## Homo sapiens DET1 DET1 homolog

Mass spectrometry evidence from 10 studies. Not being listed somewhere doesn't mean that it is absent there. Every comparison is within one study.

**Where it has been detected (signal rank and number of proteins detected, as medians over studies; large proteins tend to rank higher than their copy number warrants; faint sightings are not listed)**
  NCI-H929 cells [#3900 of 8500 (1 study)]
  H441 cells [#4400 of 7600 (1 study)]
  HEK293T cells [#4800 of 7800 (1 study)]
  JJN-3 cells [#5300 of 8400 (1 study)]
  D283 Med cells [#6500 of 9600 (1 study)]

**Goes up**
  human DLD-1 colorectal cancer cells; WEHI-092 (10 µM, 6 h) vs DMSO: quantified only in WEHI-092 6 h (n=5)
  human DLD-1 colorectal adenocarcinoma cells; WEHI-092 (6 h) vs DMSO: quantified only in WEHI-092 6 h (n=5)
  proliferative early-passage human IMR90 lung fibroblasts; serum starvation (0.01% FBS, 1 day) vs complete medium: 1.9× (n=3)
  H9 human embryonic stem cells differentiating into induced neurons by NGN2 induction; day 1 vs day 0 of neuronal differentiation: 1.9× (n=2)
  H9 human embryonic stem cells differentiating into induced neurons by NGN2 induction; day 2 vs day 0 of neuronal differentiation: 3.5× (n=2)
  H9 human embryonic stem cells differentiating into induced neurons by NGN2 induction; day 4 vs day 0 of neuronal differentiation: 6.3× (n=2)
  H9 human embryonic stem cells differentiating into induced neurons by NGN2 induction; day 6 vs day 0 of neuronal differentiation: 7.1× (n=2); this study has 3 more such comparisons
  human MDA-MB-231 triple-negative breast cancer cells; cisplatin-resistant vs cisplatin-sensitive: 2× (n=3)

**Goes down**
  proliferative early-passage human IMR90 lung fibroblasts; DMAG-17 (3 days) vs untreated: 1.7× (n=3)
  human NCI-H929 multiple myeloma cells; KANSL2 overexpression vs empty-vector control: 1.6× (n=4)

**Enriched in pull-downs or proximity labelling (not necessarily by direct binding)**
  anti-GFP pull-downs from human HEK293T cells transiently expressing GFP-fusion proteins; GFP-TRIB3 pull-down vs GFP alone: quantified only in TRIB3 WT (n=3)
  anti-GFP pull-downs from human HEK293T cells transiently expressing GFP-fusion proteins; GFP-TRIB3 N-terminal deletion pull-down vs GFP alone: quantified only in TRIB3 dN (n=3)
  anti-GFP pull-downs from human HEK293T cells transiently expressing GFP-fusion proteins; GFP-TRIB2 pull-down vs GFP alone: quantified only in TRIB2 (n=3)
  native mononucleosome chromatin immunoprecipitates from human HEK293T cells; VPS72 antibody IP vs GFP antibody IP: quantified only in VPS72 IP (n=2)